DDAH2, dimethylargininase in Macaca fascicularis [A0A2K5V9Q6]

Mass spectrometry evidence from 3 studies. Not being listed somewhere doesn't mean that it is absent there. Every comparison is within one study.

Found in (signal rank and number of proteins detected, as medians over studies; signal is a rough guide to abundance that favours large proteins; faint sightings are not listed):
spinal cord [#600 of 5200 (1 study)]
liver [#2100 of 4300 (1 study)]
cerebral cortex [#2800 of 5300 (1 study)]

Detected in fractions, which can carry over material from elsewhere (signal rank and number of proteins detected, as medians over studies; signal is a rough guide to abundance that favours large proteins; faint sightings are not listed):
cerebral cortex, synaptosomes [#1000 of 7900 (1 study)]